Title: Guanine nucleotide-binding protein (G protein), alpha 14 (gna14) in Danio rerio [F8W573]

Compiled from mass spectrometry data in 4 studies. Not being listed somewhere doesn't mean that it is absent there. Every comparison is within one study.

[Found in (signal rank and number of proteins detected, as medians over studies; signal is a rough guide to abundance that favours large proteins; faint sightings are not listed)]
- larva [no. 2200 of 3700 (2 studies, 760 to 3700)]
- larval trunk [no. 3200 of 6800 (1 study)]
- sperm [no. 2800 of 4700 (1 study)]

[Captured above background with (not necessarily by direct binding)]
- AHA-labeled (4 mM, 48 h) vs unlabeled control — BONCAT (DBCO-agarose click) pull-downs from whole zebrafish larvae — 9.3× (n=3)